ABSCISIC ACID-INSENSITIVE 5-like protein 2 (DPBF3) in Arabidopsis thaliana

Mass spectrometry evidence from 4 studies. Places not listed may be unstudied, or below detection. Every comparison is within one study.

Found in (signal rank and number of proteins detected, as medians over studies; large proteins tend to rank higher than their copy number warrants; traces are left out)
- whole plant: no. 4200 of 10000 (1 study)

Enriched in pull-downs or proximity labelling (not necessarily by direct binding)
- ACINUSΔRSB-TurboID vs TurboID-YFP control — streptavidin pull-downs from 10-day-old Arabidopsis thaliana seedlings — 2.2× (n=3)
- 3HA-mCherry-FD pull-down vs control pull-down — anti-HA pull-downs of nuclear extracts from Arabidopsis thaliana seedlings — quantified only in FD bait (n=3)

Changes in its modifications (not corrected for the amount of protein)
- S13 and/or S15 phosphorylation (Q9LES3): phosphate vs phosphate-starved — Arabidopsis thaliana suspension cell cultures — 9.1× higher (n=4)